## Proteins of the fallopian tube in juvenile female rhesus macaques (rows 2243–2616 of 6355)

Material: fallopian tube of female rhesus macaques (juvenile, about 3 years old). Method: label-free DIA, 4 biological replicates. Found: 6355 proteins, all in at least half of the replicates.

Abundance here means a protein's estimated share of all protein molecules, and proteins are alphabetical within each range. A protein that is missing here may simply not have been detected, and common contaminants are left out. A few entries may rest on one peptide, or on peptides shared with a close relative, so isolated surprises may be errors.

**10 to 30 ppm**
  A0A0H4LDU1 Immunglobulin light chain variable region
  A0A0H4LHJ3 Immunglobulin light chain variable region
  A0A1D5Q2M3
  A0A1D5Q453
  A0A1D5Q539
  A0A1D5Q5D5
  A0A1D5Q602
  A0A1D5Q6N6
  A0A1D5Q7E8
  A0A1D5Q7F7
  A0A1D5QAI4
  A0A1D5QAY6
  A0A1D5QB80
  A0A1D5QBP0
  A0A1D5QFJ4
  A0A1D5QGA5
  A0A1D5QGY9
  A0A1D5QJY8
  A0A1D5QLS7
  A0A1D5QMM3
  A0A1D5QNI5
  A0A1D5QNV5
  A0A1D5QPV5
  A0A1D5QRK1
  A0A1D5QSP8
  A0A1D5QSQ9
  A0A1D5QTB6
  A0A1D5QTZ1
  A0A1D5QUE9
  A0A1D5QZS0
  A0A1D5R044
  A0A1D5R4I9
  A0A1D5R7G8
  A0A1D5R7T5
  A0A1D5RB34
  A0A1D5RCC5
  A0A1D5RD87
  A0A1D5RDG2
  A0A1D5RGM3
  A0A1D5RGR6
  A0A1D5RHL0
  A0A1D5RHL4
  A0A1D5RJA5
  A0A1D5RKP9
  A0A1D5RL12
  AAAS Aladin
  ABCB8 Mitochondrial potassium channel ATP-binding subunit
  ABHD16A Phosphatidylserine lipase ABHD16A
  ACSS1 Acetyl-coenzyme A synthetase
  ADH4 Alcohol dehydrogenase 4 (class II), pi polypeptide
  ANKFY1 Rabankyrin-5
  AP3B1 AP-3 complex subunit beta
  AP3S1 AP-3 complex subunit sigma-1
  APIP Methylthioribulose-1-phosphate dehydratase
  ARPIN Arpin
  ASMTL N-acetylserotonin O-methyltransferase-like protein isoform 1
  ATXN10 Ataxin-10
  BASP1 Brain abundant membrane attached signal protein 1
  BRD4 Bromodomain containing 4
  C13H2orf42 Chromosome 13 C2orf42 homolog
  C1QTNF5 Complement C1q tumor necrosis factor-related protein 5
  C20H16orf96 Chromosome 20 C16orf96 homolog
  C4BPA Complement component 4 binding protein alpha
  CAB39 Calcium-binding protein 39
  CAB39L Calcium binding protein 39 like
  CAD Carbamoyl-phosphate synthetase 2, aspartate transcarbamylase, and dihydroorotase
  CBX5 Chromobox 5
  CCDC25 Coiled-coil domain-containing protein 25
  CCDC9 Coiled-coil domain containing 9
  CCDC97 Coiled-coil domain containing 97
  CCS Copper chaperone for superoxide dismutase
  CEP135 Centrosomal protein 135
  CFD Complement factor D
  CGGBP1 CGG triplet repeat-binding protein 1
  CHID1 Chitinase domain-containing protein 1
  CIMAP1B Ciliary microtubule associated protein 1B
  CKAP4 Cytoskeleton-associated protein 4
  CLNS1A Methylosome subunit pICln
  CNPY4 Canopy FGF signaling regulator 4
  COA1 Cytochrome c oxidase assembly factor 1
  COX19 Cytochrome c oxidase assembly protein COX19
  COX8A Cytochrome c oxidase subunit 8
  CPSF6 Cleavage and polyadenylation specificity factor subunit 6
  CREB1 cAMP responsive element binding protein 1
  CSK Tyrosine-protein kinase
  CSNK2B Casein kinase II subunit beta
  CSTF2T Cleavage stimulation factor subunit 2 tau variant
  CSTF3 Cleavage stimulation factor subunit 3
  CTSA Carboxypeptidase
  DBT Dihydrolipoamide acetyltransferase component of pyruvate dehydrogenase complex
  DERL2 Derlin
  DHRS11 Dehydrogenase/reductase SDR family member 11
  DHRS4 Dehydrogenase/reductase SDR family member 4
  DNAJA1 DnaJ homolog subfamily A member 1
  DNPH1 2'-deoxynucleoside 5'-phosphate N-hydrolase 1
  DOCK10 Dedicator of cytokinesis 10
  DOCK9 Dedicator of cytokinesis 9
  DYM Dymeclin
  DYNLT1 Dynein light chain Tctex-type 1
  ECHDC1 Ethylmalonyl-CoA decarboxylase
  EEA1 Early endosome antigen 1
  EFHD2 EF-hand domain family member D2
  EGK_00555 ADP-ribosylhydrolase ARH3
  EGK_00637 Phosphopantothenate--cysteine ligase
  EGK_01830 Complement factor H
  EGK_02521 GDP-fucose protein O-fucosyltransferase 1
  EGK_02838 Ig-like domain-containing protein
  EGK_02900 Phosphatidylinositol transfer protein beta isoform
  EGK_03165 Tetratricopeptide repeat protein 38
  EGK_03995 Rabenosyn, RAB effector
  EGK_04130 Thioredoxin reductase 1, cytoplasmic
  EGK_04526 PDZ GRASP-type domain-containing protein
  EGK_05273 Echinoderm microtubule-associated protein-like 4
  EGK_05904 Large ribosomal subunit protein bL21m
  EGK_06335 Very-long-chain 3-oxoacyl-CoA reductase
  EGK_06363 Cytoplasmic activation-and proliferation-associated protein 1
  EGK_06622 E3 ubiquitin-protein ligase TRIM21
  EGK_06629 Nuclear pore complex protein Nup98-Nup96
  EGK_06873 Adrenal ferredoxin
  EGK_07324 Lipocalin/cytosolic fatty-acid binding domain-containing protein
  EGK_07904 Osteomodulin
  EGK_08731 Signal transducer and activator of transcription
  EGK_09570 Rho-associated protein kinase 1
  EGK_10308 procollagen galactosyltransferase
  EGK_12346 Intraflagellar transport protein 140 homolog
  EGK_12449 DnaJ homolog subfamily A member 3, mitochondrial
  EGK_12465 Periplakin
  EGK_12965 AP-1 complex subunit gamma
  EGK_13300 Protein eva-1 homolog C
  EGK_13448 WD repeat domain phosphoinositide-interacting protein 2
  EGK_14008 Mitochondrial-processing peptidase subunit beta
  EGK_15149 Probable arginine--tRNA ligase, mitochondrial
  EGK_17012 Casein kinase I isoform alpha
  EGK_18986 Aspartyl/asparaginyl beta-hydroxylase
  EGK_19209 Fibrocystin-L
  EGK_21210 SWI/SNF Subunit INI1 DNA binding domain-containing protein
  EGK_21327 Ig-like domain-containing protein
  EIF1B Eukaryotic Translation initiation factor 1B
  EIF3H Eukaryotic translation initiation factor 3 subunit H
  EIF5B Eukaryotic translation initiation factor 5B
  ENTPD2 Ectonucleoside triphosphate diphosphohydrolase 2
  EPHB4 Ephrin type-B receptor 4
  EPN1 Epsin 1
  EPS8L2 Epidermal growth factor receptor kinase substrate 8-like protein 2
  ETFDH Electron transfer flavoprotein-ubiquinone oxidoreductase
  F6PN74
  F6QAL8
  F6REZ4
  F6T0Z6
  F6T9P0
  F6TLR3
  F6WIE8
  F6X9Y3
  F6YNU9
  F6ZZM5
  F7ADC4
  F7AS65
  F7CL99
  F7CRC2
  F7FF32
  F7G7E9
  F7H3V2
  F7H864
  F7HET5
  F7HJF7
  F7HSJ3
  F7HTX7
  FECH Ferrochelatase
  FHL2 Four and a half LIM domains 2
  FLOT2 Flotillin
  FOLR1 Folate receptor alpha
  FRK Tyrosine-protein kinase
  FUNDC2 FUN14 domain-containing protein 2
  G3BP1 Ras GTPase-activating protein-binding protein 1
  GAA Lysosomal alpha-glucosidase
  GATM Glycine amidinotransferase
  GBE1 1,4-alpha-glucan-branching enzyme
  GFPT1 Glutamine--fructose-6-phosphate aminotransferase [isomerizing] 1
  GIMAP4 GTPase, IMAP family member 4
  GIT1 GIT ArfGAP 1
  GIT2 GIT ArfGAP 2
  GLG1 Golgi apparatus protein 1
  GLRX5 Glutaredoxin-related protein 5, mitochondrial
  GLYR1 Cytokine-like nuclear factor N-PAC
  GNG7 Guanine nucleotide-binding protein subunit gamma
  GRK2 G protein-coupled receptor kinase
  GRPEL1 GrpE protein homolog
  GSTZ1 maleylacetoacetate isomerase
  GTF2A1 Ral transcription factor IIA subunit 1
  GYG2 glycogenin glucosyltransferase
  GYS2 Glycogen [starch] synthase
  H9H523 Ig-like domain-containing protein
  HBG Hemoglobin subunit gamma
  HSBP1 Heat shock factor-binding protein 1
  HUWE1 E3 ubiquitin-protein ligase HUWE1
  ICAM1 Intercellular adhesion molecule 1
  IDH3B Isocitrate dehydrogenase [NAD] subunit, mitochondrial
  IRS1 Insulin receptor substrate 1
  ISLR Immunoglobulin superfamily containing leucine-rich repeat protein
  KARS Lysine--tRNA ligase
  KIF2A Kinesin-like protein
  LAMTOR5 Ragulator complex protein LAMTOR5
  LANCL2 LanC-like protein 2
  LARP1 La ribonucleoprotein 1, translational regulator
  LDHD Probable D-lactate dehydrogenase, mitochondrial
  LETM1 Mitochondrial proton/calcium exchanger protein
  LGALS3BP Galectin-3-binding protein
  LIMS2 LIM and senescent cell antigen-like-containing domain protein
  LOC100427967 Galectin
  LOC114674453 AAA+ ATPase domain-containing protein
  LOC714226 Uncharacterized protein
  LOC717595 Metaxin-1
  LSM12 LSM12 homolog
  LSM4 U6 snRNA-associated Sm-like protein LSm4
  LTC4S Leukotriene C4 synthase
  LUC7L3 Luc7-like protein
  Mamu-DRB MHC class II antigen
  MAP2K2 Dual specificity mitogen-activated protein kinase kinase 2
  MB Myoglobin
  MCEE Methylmalonyl-CoA epimerase, mitochondrial
  MDM1 Nuclear protein MDM1
  ME2 Malic enzyme
  METAP1 Methionine aminopeptidase
  MFGE8 Lactadherin isoform a
  MRE11 Double-strand break repair protein
  MRPL38 Large ribosomal subunit protein mL38
  MRPS23 Small ribosomal subunit protein mS23
  MSI2 Musashi RNA binding protein 2
  MTDH Metadherin
  MTX2 Metaxin-2
  MYCBP MYC binding protein
  MYO18A Unconventional myosin-XVIIIa
  MYO6 Unconventional myosin-VI
  NAT10 RNA cytidine acetyltransferase
  NCK1 Cytoplasmic protein
  NDST1 N-deacetylase and N-sulfotransferase 1
  NDUFB1 NADH dehydrogenase [ubiquinone] 1 beta subcomplex subunit 1
  NDUFV3 NADH:ubiquinone oxidoreductase subunit V3
  NENF Neudesin
  NES Nestin
  NF1 Neurofibromin
  NFIB Nuclear factor 1
  NHLRC2 NHL repeat-containing protein 2
  NIBAN2 Protein Niban 2
  NIF3L1 NIF3-like protein 1
  NPNT Nephronectin
  NT5C 5'(3')-deoxyribonucleotidase, cytosolic type
  NT5C2 Cytosolic purine 5'-nucleotidase
  NUB1 NEDD8 ultimate buster 1
  NUCB2 Nucleobindin-2
  NUP155 Nuclear pore complex protein Nup155
  NUP37 Nucleoporin Nup37
  NUP43 Nucleoporin 43
  NUP50 Nuclear pore complex protein Nup50
  PACSIN2 ADP ribosylation factor GTPase activating protein 3
  PALS2 MAGUK p55 subfamily member 6
  PAPSS2 3'-phosphoadenosine 5'-phosphosulfate synthase 2
  PARP3 Poly [ADP-ribose] polymerase
  PBDC1 Polysaccharide biosynthesis domain containing 1
  PBXIP1 Pre-B-cell leukemia transcription factor-interacting protein 1
  PCK2 Phosphoenolpyruvate carboxykinase [GTP], mitochondrial
  PCOLCE Procollagen C-endopeptidase enhancer 1
  PDXDC1 Pyridoxal-dependent decarboxylase domain-containing protein 1
  PDXP Chronophin
  PDZD11 PDZ domain-containing protein 11
  PFDN5 Prefoldin subunit 5
  PI4K2A 4-hydroxy-2-oxoglutarate aldolase, mitochondrial
  PITHD1 PITH domain-containing protein 1
  PKN1 Serine/threonine-protein kinase N1
  PKP4 Plakophilin 4
  PLAA Phospholipase A-2-activating protein
  PLBD1 Phospholipase B-like
  PLIN1 Perilipin
  PLIN4 Perilipin 4
  PLOD3 procollagen-lysine 5-dioxygenase
  PLPP3 Phospholipid phosphatase 3
  PLSCR3 Phospholipid scramblase
  PMM2 Phosphomannomutase
  PNPO Pyridoxine-5'-phosphate oxidase
  PPM1G protein-serine/threonine phosphatase
  PPME1 Protein phosphatase methylesterase 1
  PPP2R5E Serine/threonine-protein phosphatase 2A 56 kDa regulatory subunit
  PPP4C Serine/threonine-protein phosphatase
  PPP5C Serine/threonine-protein phosphatase
  PRCP Lysosomal Pro-X carboxypeptidase
  PRPF31 U4/U6 small nuclear ribonucleoprotein Prp31
  PRPF38A Pre-mRNA-splicing factor 38A
  PRPH Vimentin
  PRPS2 Ribose-phosphate pyrophosphokinase 2
  PSMC5 26S proteasome regulatory subunit 8
  QKI KH domain-containing RNA-binding protein QKI
  RAB9A small monomeric GTPase
  RAD21 RAD21 cohesin complex component
  RAD50 DNA repair protein RAD50
  RANBP2 E3 SUMO-protein ligase RanBP2
  RBBP7 Histone-binding protein RBBP7 isoform 2
  REEP6 Receptor expression-enhancing protein
  RFC2 Replication factor C subunit 2
  RHEB GTP-binding protein Rheb
  RHOG Rho-related GTP-binding protein RhoG
  RIC8A Synembryn
  RNF114 E3 ubiquitin-protein ligase RNF114
  RNMTL1 RNA methyltransferase-like protein 1
  ROCK2 Rho-associated protein kinase
  ROPN1L Ropporin-1-like protein
  RPA2 Replication protein A 32 kDa subunit
  RPA3 Replication protein A 14 kDa subunit
  RPRD1A Regulation of nuclear pre-mRNA domain-containing protein
  RSPH4A Radial spoke head component 4A
  RTCA RNA 3'-terminal phosphate cyclase
  RTN1 Reticulon
  SACM1L Phosphatidylinositol-3-phosphatase SAC1
  SAMM50 SAMM50 sorting and assembly machinery component
  SAT2 Spermidine/spermine N1-acetyltransferase family member 2
  SCFD1 Sec1 family domain-containing protein 1
  SCRN2 Secernin-2
  SEC24B SEC24 homolog B, COPII coat complex component
  SEC62 Translocation protein SEC62
  SEPTIN6 Septin
  SERPIND1 Heparin cofactor 2
  SETD7 Histone-lysine N-methyltransferase SETD7
  SFXN1 Sidoreflexin
  SHFL Shiftless antiviral inhibitor of ribosomal frameshifting
  SHROOM2 Shroom family member 2
  SIN3A Paired amphipathic helix protein Sin3a
  SLC25A13 Electrogenic aspartate/glutamate antiporter SLC25A13, mitochondrial
  SMARCA1 SWI/SNF related, matrix associated, actin dependent regulator of chromatin, subfamily a, member 1
  SMARCA5 SWI/SNF related, matrix associated, actin dependent regulator of chromatin, subfamily a, member 5
  SMARCC2 SWI/SNF complex subunit SMARCC2 isoform b
  SMNDC1 Survival of motor neuron-related-splicing factor 30
  SNRPE Small nuclear ribonucleoprotein E
  SNX27 Sorting nexin-27
  SPAG6 Sperm-associated antigen 6
  SPINK5 Serine peptidase inhibitor Kazal type 5
  SPTAN1 Spectrin alpha chain, non-erythrocytic 1
  SPTLC1 Serine palmitoyltransferase 1
  STAG1 Cohesin subunit SA
  STAMBP STAM-binding protein
  STK24 Serine/threonine-protein kinase 24
  SUN2 SUN domain-containing protein 2 isoform b
  SUPT4H1 Transcription elongation factor SPT4
  SWAP70 Switch-associated protein 70
  TBC1D13 TBC1 domain family member 13
  TBC1D24 N-acetylglucosamine-6-phosphate deacetylase
  TBCD Tubulin-specific chaperone D
  TECPR1 Tectonin beta-propeller repeat-containing protein 1
  THUMPD1 THUMP domain-containing protein 1
  TIMM21 Mitochondrial import inner membrane translocase subunit Tim21
  TIMP1 Metalloproteinase inhibitor 1
  TJP2 Tight junction protein 2
  TLE1 TLE family member 1, transcriptional corepressor
  TM7SF2 Delta(14)-sterol reductase TM7SF2
  TM9SF3 Transmembrane 9 superfamily member
  TMEM201 Transmembrane protein 201
  TMEM33 Transmembrane protein 33
  TNFAIP8L1 Tumor necrosis factor alpha-induced protein 8-like protein 1
  TOMM40 Mitochondrial import receptor subunit TOM40 homolog
  TP53BP1 TP53-binding protein 1
  TPD52 Tumor protein D52
  TRIP6 Thyroid hormone receptor interactor 6
  TSG101 Tumor susceptibility 101
  TSPAN1 Tetraspanin
  UBA3 NEDD8-activating enzyme E1 catalytic subunit
  UBXN4 UBX domain-containing protein 4
  UCKL1 Uridine-cytidine kinase
  UMPS Uridine 5'-monophosphate synthase
  UPK3BL2 Uroplakin 3B like 2
  VPS4A Beta-2-syntrophin
  WDR5 WD repeat domain 5
  WDR83OS Alpha-mannosidase
  WIPF1 WAS/WASL interacting protein family member 1
  XRN2 5'-3' exoribonuclease
  YAP1 Yes1 associated transcriptional regulator
  YIPF5 Protein YIPF